# I79_013801 (PEST proteolytic signal-containing nuclear protein), Cricetulus griseus

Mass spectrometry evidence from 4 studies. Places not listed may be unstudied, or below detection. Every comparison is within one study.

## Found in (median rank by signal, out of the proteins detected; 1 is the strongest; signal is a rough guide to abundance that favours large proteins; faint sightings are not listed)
  CHO-K1GS cells: rank 680 of 4700 (1 study)
  CHO-K1 cells: rank 1300 of 4400 (3 studies, 1100 to 1700)

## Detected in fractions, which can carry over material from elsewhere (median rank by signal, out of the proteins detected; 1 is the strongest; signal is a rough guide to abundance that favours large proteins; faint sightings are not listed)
  CHO cells, subcellular fractions pooled: rank 1200 of 4600 (1 study)